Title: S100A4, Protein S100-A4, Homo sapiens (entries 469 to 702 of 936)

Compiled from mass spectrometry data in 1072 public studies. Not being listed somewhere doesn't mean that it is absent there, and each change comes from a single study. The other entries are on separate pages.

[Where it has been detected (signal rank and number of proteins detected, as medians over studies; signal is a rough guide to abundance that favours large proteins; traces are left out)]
• kidney cortex — no. 1400 of 3100 (3 studies, 200 to 1800)
• pancreatic neuroendocrine neoplasm — no. 2000 of 7000 (1 study)
• THP-1 macrophages (Homo sapiens with Vaccinia virus) — no. 2100 of 7200 (1 study)
• prostate cancer cells — no. 1900 of 5800 (2 studies, 580 to 3200)
• SNU-C5 cells — no. 2200 of 8000 (1 study)
• sensorimotor cortex — no. 1400 of 3200 (1 study)
• bronchial epithelial cells — no. 1700 of 4600 (2 studies, 1600 to 1800)
• breast cell lines — no. 1200 of 2300 (1 study)
• NB1 cells — no. 2300 of 8300 (2 studies, 1800 to 2800)
• meningioma — no. 1000 of 1600 (2 studies, 730 to 1300)
• LUHMES cells — no. 1700 of 4700 (2 studies, 1100 to 2300)
• SK-N-SH cells (Homo sapiens with Severe acute respiratory syndrome coronavirus 2) — no. 1700 of 4600 (1 study)
• bone marrow mesenchymal progenitor cells — no. 1500 of 3500 (1 study)
• RD cells — no. 2200 of 7700 (2 studies, 2100 to 2300)
• Kasumi-1 cells — no. 1700 of 4500 (3 studies, 1200 to 1800)
• AGS cells — no. 1900 of 5300 (3 studies, 1600 to 2300)
• KGN cells — no. 1700 of 4200 (2 studies, 1600 to 1800)
• middle temporal gyrus — no. 1500 of 3200 (1 study)
• hESC-derived organoids — no. 2200 of 7200 (1 study)
• craniopharyngioma — no. 1600 of 3600 (1 study)
• OV81.2 cells — no. 2300 of 7200 (1 study)
• B-ALL cells — no. 1200 of 1800 (1 study)
• Ramos cells — no. 2200 of 6600 (3 studies, 840 to 4000)
• choroid plexus organoids — no. 2200 of 6300 (1 study)
• imBMEP-A cells — no. 1600 of 3500 (1 study)
• 1321N1 cells — no. 2800 of 11000 (1 study)
• Huh7 cells (Homo sapiens with Severe acute respiratory syndrome coronavirus 2) — no. 1800 of 4200 (1 study)
• HMy2.C1R cells — no. 2400 of 7700 (1 study)
• brainstem — no. 1800 of 4000 (1 study)
• myospheres — no. 1400 of 2500 (1 study)
• olfactory bulb — no. 1600 of 3300 (1 study)
• intestinal organoid monolayers (Homo sapiens with microbial community) — no. 2200 of 6300 (1 study)
• BT-474 cells — no. 2100 of 5400 (2 studies, 1800 to 2400)
• LS180 cells — no. 3000 of 11000 (1 study)
• Caco-2 cells — no. 2400 of 6800 (3 studies, 1800 to 2700)
• IMR-90 cells — no. 2500 of 7500 (1 study)
• dorsolateral prefrontal cortex — no. 1600 of 2800 (1 study)
• dental plaque (microbial community with Homo sapiens) — no. 1500 of 2500 (1 study)
• PEER cells — no. 1700 of 3400 (1 study)
• SK-N-SH cells — no. 1700 of 3300 (1 study)
• osteosarcoma cells — no. 2500 of 7100 (1 study)
• H460 cells — no. 2100 of 4800 (2 studies, 450 to 3700)
• enteroids — no. 2400 of 6300 (1 study)
• frontal cortex — no. 2300 of 5500 (2 studies, 900 to 3600)
• T47D cells — no. 1900 of 3800 (3 studies, 230 to 2400)
• CaOV3 cells — no. 2200 of 5000 (1 study)
• NCI-H1568 cells — no. 2600 of 7200 (1 study)
• VL-17A cells — no. 2400 of 6100 (1 study)
• glioblastoma tumor — no. 1800 of 3100 (1 study)
• medulloblastoma — no. 2800 of 7700 (2 studies, 1200 to 4400)
• RERF-LC-KJ cells — no. 1800 of 3300 (1 study)
• U2OS cells — no. 2600 of 6600 (5 studies, 1500 to 4700)
• LM2 cells — no. 2700 of 7100 (1 study)
• NCI-H1650 cells — no. 1900 of 3300 (1 study)
• medulla oblongata — no. 1700 of 2900 (1 study)
• Ishikawa cells — no. 2400 of 5400 (2 studies, 220 to 4600)
• Caki-1 cells — no. 1900 of 3400 (1 study)
• SK-N-SH cells (Homo sapiens with West Nile virus) — no. 1900 of 3200 (1 study)
• 1BR3-hTERT cells — no. 2800 of 7400 (1 study)
• adrenal medulla — no. 1600 of 2400 (1 study)
• MDA-MB-468 cells — no. 2400 of 5400 (4 studies, 280 to 2600)
• midbrain organoids — no. 2700 of 6300 (1 study)
• bronchial epithelial cells (Homo sapiens with Severe acute respiratory syndrome coronavirus 2) — no. 2500 of 5400 (1 study)
• iris — no. 1800 of 2800 (1 study)
• KMS-34 cells — no. 2300 of 4700 (1 study)
• SK-N-SH cells (Homo sapiens with Japanese encephalitis virus) — no. 1900 of 3200 (1 study)
• GP2d cells — no. 2700 of 6200 (1 study)
• liver sinusoidal endothelial cells — no. 2900 of 6800 (1 study)
• keratinocytes — no. 2300 of 4300 (3 studies, 1100 to 2300)
• kidney organoids — no. 2200 of 3800 (2 studies, 2200 to 2300)
• KM12 cells — no. 3000 of 6700 (1 study)
• placenta barrier model — no. 3000 of 7000 (1 study)
• Ewing sarcoma xenograft tumors (Homo sapiens with Mus musculus) — no. 2700 of 5600 (1 study)
• OE19 cells — no. 2100 of 3200 (1 study)
• cerebral cortex — no. 2700 of 5500 (2 studies, 2300 to 3100)
• astrocytes — no. 2800 of 5600 (1 study)
• dental pulp stem cells — no. 2500 of 4400 (1 study)
• NCI-H929 cells — no. 3400 of 8500 (1 study)
• brain — no. 2800 of 5700 (2 studies, 2400 to 3200)
• Huh7 cells — no. 3200 of 7400 (7 studies, 99 to 6400)
• embryonic stem cells — no. 3400 of 8100 (2 studies, 2600 to 4200)
• induced hepatocytes — no. 2900 of 5900 (1 study)
• OPM-2 cells — no. 3500 of 8100 (1 study)
• NIH:OVCAR-3 cells — no. 2700 of 4900 (1 study)
• SH-SY5Y cells — no. 3300 of 7300 (4 studies, 2200 to 4700)
• sperm — no. 3200 of 6800 (2 studies, 930 to 5500)
• induced pluripotent stem cells — no. 3500 of 7900 (3 studies, 1300 to 3700)
• granulosa cells — no. 2700 of 4600 (2 studies, 2300 to 3100)
• cerebellum — no. 2400 of 3800 (1 study)
• U-87 MG cells — no. 2900 of 5400 (2 studies, 1600 to 4300)
• embryoid bodies — no. 3800 of 9000 (1 study)
• T2 cells — no. 2700 of 4700 (1 study)
• HepG2 cells — no. 3300 of 6800 (4 studies, 120 to 5400)
• iPSC-derived astrocytes — no. 3400 of 6900 (2 studies, 3100 to 3600)
• tumor pericytes — no. 3100 of 5600 (1 study)
• GSC456 glioblastoma stem cells — no. 3500 of 7000 (1 study)
• A431 cells — no. 3900 of 7900 (3 studies, 2100 to 4600)
• KG-1a cells — no. 3400 of 6000 (1 study)
• Jurkat cells — no. 3500 of 6500 (5 studies, 1500 to 5100)
• Huh7 cells (Homo sapiens with MERS coronavirus) — no. 3600 of 6900 (1 study)
• kidney tubulointerstitium — no. 3700 of 6800 (1 study)
• H9 embryonic stem cells — no. 3000 of 4600 (1 study)
• kidney tubules — no. 3200 of 5000 (1 study)
• hippocampus — no. 2900 of 4200 (1 study)
• urothelial cells — no. 3900 of 7500 (1 study)
• urothelial cells (Homo sapiens with BK polyomavirus) — no. 4000 of 7500 (1 study)
• skin tumor — no. 3900 of 6500 (1 study)
• hepatocytes — no. 3600 of 5200 (1 study)
• Calu-3 cells (Homo sapiens with Severe acute respiratory syndrome coronavirus 2) — no. 4300 of 7400 (1 study)
• stem cell-derived cerebral organoids — no. 3800 of 5600 (1 study)
• prefrontal cortex — no. 4700 of 8500 (1 study)
• K029A cells — no. 4200 of 6300 (1 study)
• Calu-3 cells — no. 4700 of 7400 (1 study)
• MCF7 and T47D cells — no. 4900 of 7400 (1 study)
• NALM-6 cells — no. 5400 of 8100 (1 study)
• T-REx-293 cells — no. 6000 of 8900 (1 study)
• kidney tubular epithelial cells — no. 6300 of 9200 (1 study)

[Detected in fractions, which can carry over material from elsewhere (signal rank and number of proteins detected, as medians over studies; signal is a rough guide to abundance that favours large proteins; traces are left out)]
• foreskin fibroblasts, cytoplasm — no. 20 of 5900 (1 study)
• lung, soluble fraction — no. 21 of 2300 (1 study)
• MDA-MB-231 cells, cytosol — no. 39 of 4200 (1 study)
• MHCC97L cells, culture medium — no. 21 of 1100 (1 study)
• LS1034 cells, culture medium — no. 98 of 5700 (1 study)
• MIA PaCa-2 cells, soluble fraction — no. 70 of 2000 (1 study)
• SW480 cells, culture medium — no. 110 of 3700 (2 studies, 11 to 210)
• MIA PaCa-2 cells, membranes — no. 87 of 2300 (1 study)
• PLB-985 cells, extracellular vesicles — no. 74 of 1500 (1 study)
• THP-1 macrophages, culture medium — no. 62 of 970 (3 studies, 30 to 77)
• PLB-985 cells, extracellular vesicles (Homo sapiens with Aspergillus fumigatus) — no. 82 of 1500 (1 study)
• MHCCLM3 cells, extracellular vesicles — no. 88 of 1500 (1 study)
• P493-6 cells, membranes — no. 120 of 2700 (1 study)
• ASC52telo cells, extracellular vesicles — no. 150 of 3700 (1 study)
• adipose-derived mesenchymal stromal cells, culture medium — no. 150 of 3700 (2 studies, 110 to 200)
• MIA PaCa-2 cells, culture medium — no. 130 of 2500 (3 studies, 82 to 150)
• MDA-MB-231 cells, extracellular vesicles — no. 79 of 840 (3 studies, 76 to 100)
• pancreatic cancer cell lines, culture medium — no. 180 of 4100 (1 study)
• blood, depleted of abundant proteins — no. 95 of 1100 (1 study)
• neutrophils, cytosol — no. 92 of 980 (2 studies, 84 to 100)
• neutrophils, neutrophil extracellular traps — no. 78 of 640 (1 study)
• BJ fibroblasts, protein aggregates — no. 120 of 1500 (1 study)
• pancreatic ductal adenocarcinoma cells, secretome — no. 180 of 3100 (1 study)
• stem cells from human exfoliated deciduous teeth, culture medium — no. 150 of 2100 (1 study)
• amniotic epithelial cells, culture medium — no. 100 of 890 (1 study)
• virions (Human betaherpesvirus 5 with Homo sapiens) — no. 180 of 2800 (1 study)
• 3D bone model, culture medium — no. 170 of 2300 (1 study)
• palmar fascia, decellularized extracellular matrix — no. 74 of 430 (1 study)
• MHCC97L cells, extracellular vesicles — no. 140 of 1500 (1 study)
• myotubes, culture medium — no. 200 of 2500 (1 study)
• monocyte-derived macrophages, culture medium — no. 130 of 930 (1 study)
• MCF10A cells, extracellular vesicles — no. 160 of 1300 (2 studies, 130 to 190)
• A549 cells, late endosomes (Homo sapiens with Influenza A virus) — no. 370 of 7200 (1 study)
• circulating angiogenic cells, culture medium — no. 150 of 1100 (1 study)
• LoVo cells, culture medium — no. 210 of 2100 (1 study)
• atherosclerotic plaque, culture medium — no. 97 of 470 (1 study)
• AsPC-1 cells, culture medium — no. 170 of 1300 (1 study)
• C91/PL cells, virions (Homo sapiens with Human T-lymphotropic virus 1) — no. 210 of 2100 (1 study)
• pancreatic cancer stem cells, culture medium — no. 180 of 1400 (1 study)
• A549 cells, early endosomes (Homo sapiens with Influenza A virus) — no. 430 of 7400 (1 study)
• fibroblasts, mitochondria-enriched membranes — no. 280 of 3100 (1 study)
• HCT116 cells, culture medium — no. 260 of 2500 (1 study)
• MEG-01 cells, secretome — no. 250 of 2300 (1 study)
• blood plasma, depleted of abundant proteins — no. 230 of 1900 (8 studies, middle half 210 to 390)
• platelets, secretome — no. 230 of 1900 (1 study)
• monocytes, cell surface — no. 120 of 500 (1 study)
• monocyte-derived macrophages, cell surface — no. 170 of 890 (1 study)
• HCT116 cells, membranes — no. 360 of 3800 (1 study)
• platelets, extracellular vesicles — no. 170 of 810 (1 study)
• HCT116 cells, cytoplasm — no. 340 of 3200 (1 study)
• PANC-1 cells, culture medium — no. 320 of 2800 (1 study)
• aorta, whole extract — no. 210 of 1200 (1 study)
• breast adipose tissue, extracellular vesicles — no. 300 of 2300 (1 study)
• regulatory T cells, extracellular vesicles — no. 190 of 840 (1 study)
• U937 cells, culture medium — no. 300 of 2100 (1 study)
• nasal epithelial cells, mucus — no. 420 of 4000 (1 study)
• KE-37 cells, centrosomes — no. 370 of 3000 (1 study)
• ascites, extracellular vesicles — no. 260 of 1500 (1 study)
• T cells, extracellular vesicles — no. 160 of 560 (1 study)
• fibroblasts, cytosol — no. 560 of 6100 (1 study)
• PANC-1 cells, extracellular vesicles — no. 370 of 2500 (1 study)
• HT-29 cells, culture medium — no. 340 of 2200 (1 study)
• appendix, lysosome-enriched fraction — no. 350 of 2100 (1 study)
• MOLM-14 cells, extracellular vesicles — no. 410 of 2800 (1 study)
• leukocyte- and platelet-rich fibrin, culture medium — no. 230 of 900 (1 study)
• aorta, heparin cation exchange peak — no. 340 of 1900 (1 study)
• HT-29 cells, extracellular vesicles — no. 380 of 2300 (1 study)
• lung, insoluble fraction — no. 290 of 1400 (1 study)
• SW480 cells, extracellular vesicles — no. 320 of 1600 (2 studies, 170 to 470)
• aorta, anion exchange early peak — no. 270 of 1200 (1 study)
• aorta, anion exchange late peak — no. 280 of 1200 (1 study)
• BLaER1 cells, chromatin — no. 560 of 4800 (1 study)
• HF-TERT fibroblasts, cell surface (Homo sapiens with human cytomegalovirus) — no. 340 of 1700 (1 study)
• amniotic mesenchymal stem cells, culture medium — no. 260 of 970 (1 study)
• bronchial epithelial cells, mucus — no. 530 of 4000 (1 study)
• colorectal cancer cell lines, culture medium — no. 540 of 4100 (1 study)
• saliva, extracellular vesicles — no. 290 of 1100 (1 study)
• BxPC-3 cells, culture medium — no. 440 of 2600 (1 study)
• bronchoalveolar lavage fluid, depleted of abundant proteins — no. 360 of 1700 (1 study)
• fibroblasts, cytosol (Homo sapiens with Murine respirovirus) — no. 680 of 5900 (1 study)
• skin, cellular extract — no. 340 of 1500 (1 study)
• myeloma plasma cells, cell surface — no. 410 of 2000 (1 study)
• CD4+ T cells, extracellular vesicles — no. 290 of 1000 (1 study)
• HCT116 cells, nucleus — no. 560 of 3100 (2 studies, 490 to 640)
• SUIT-2 cells, culture medium — no. 440 of 1900 (1 study)
• urine, extracellular vesicles — no. 540 of 2800 (2 studies, 420 to 650)
• brain white matter, myelin — no. 720 of 4600 (1 study)
• blood plasma, extracellular vesicles — no. 450 of 1700 (2 studies, 150 to 760)
• amniotic fluid, extracellular vesicles — no. 660 of 3400 (3 studies, 60 to 900)
• MDA-MB-231 cells, nucleus — no. 870 of 4600 (1 study)
• RPMI 8226 cells, cell surface — no. 690 of 2900 (2 studies, 650 to 730)
• engineered vascular tissue, soluble extract — no. 1200 of 8100 (1 study)
• foreskin fibroblasts, nucleus — no. 910 of 4500 (1 study)
• dental pulp stem cells, culture medium — no. 650 of 2300 (1 study)
• pancreatic cancer cell lines, cell surface — no. 910 of 3600 (1 study)
• AMO-1 cells, cell surface — no. 900 of 3300 (2 studies, 860 to 940)
• SK-N-AS cells, plasma membrane — no. 1100 of 4400 (1 study)
• vascular smooth muscle cells, extracellular vesicles — no. 1000 of 3900 (1 study)
• hippocampus, lysis buffer extract — no. 1200 of 4300 (1 study)
• IMR-90 cells, soluble fraction — no. 1500 of 7100 (1 study)

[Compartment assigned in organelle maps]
• cytosol — SGBS adipocytes, SGBS preadipocytes, THP-1 cells, iPSC-CMs, A549 cells

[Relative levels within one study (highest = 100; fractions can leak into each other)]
• autonomic ganglia cancer cell lines 100, haematopoietic and lymphoid cancer cell lines 27, stomach cancer cell lines 24, ovary cancer cell lines 12, down to prostate cancer cell lines 4
• SK-BR-3 cells 100, LCC2 cells 14, HCC1937 cells 13, HCC1187 cells 12, down to BT-549 cells 8
• HCC1143 cells 100, CAL-51 cells 28, HCC38 cells 15, MDA-MB-157 cells 13, down to MCF7 cells 7
• MDA-MB-231 cells 100, SUM185PE cells 22, MDA-MB-468 cells 21, HCC1937 cells 15, down to HCC2157 cells 10
• Kupffer cells 100, hepatic stellate cells 16, liver sinusoidal endothelial cells 2
• foreskin fibroblasts 100, embryoid bodies 8, induced pluripotent stem cells 7
• HT-29 cells 100, induced pluripotent stem cells 4, RKO cells 2
• foreskin fibroblasts 100, embryoid bodies 21, embryonic stem cells 17
• foreskin fibroblasts 100, embryoid bodies 19, embryonic stem cells 15
• Caki-2 cells 100, Caki-1 cells 9
• T47D cells 100, MDA-MB-415 cells 77, HCC1937 cells 53, MCF7 cells 24, down to BT-20 cells 2
• dermis 100, subcutis 36, stratum corneum 22, epidermis 17
• SET-2 cells 100, UT-7 cells 69, SKM-1 cells 60, ME-1 cells 56, down to KG-1a cells 1
• A375 cells 100, RPMI-7951 cells 90, SK-MEL-1 cells 1, SH-4 cells 1, down to SK-MEL-3 cells 1
• CCRF-CEM cells 100, TMD5 cells 95, SEM cells 89, MOLT-16 cells 80, down to COG-LL-394h cells 9
• TT cells 100, KYSE-270 cells 1